== HPSE2 – Inactive heparanase-2 in Homo sapiens ==

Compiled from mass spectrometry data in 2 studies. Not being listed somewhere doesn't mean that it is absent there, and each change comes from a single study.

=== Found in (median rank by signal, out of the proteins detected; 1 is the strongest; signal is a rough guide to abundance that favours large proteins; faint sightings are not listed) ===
- temporal artery — rank 1800 of 4200 (1 study)
- occipital artery — rank 2600 of 4200 (1 study)

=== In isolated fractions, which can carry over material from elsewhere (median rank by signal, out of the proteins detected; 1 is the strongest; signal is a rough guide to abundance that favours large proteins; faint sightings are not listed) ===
- angular gyrus, sarkosyl-insoluble fraction — rank 310 of 4000 (1 study)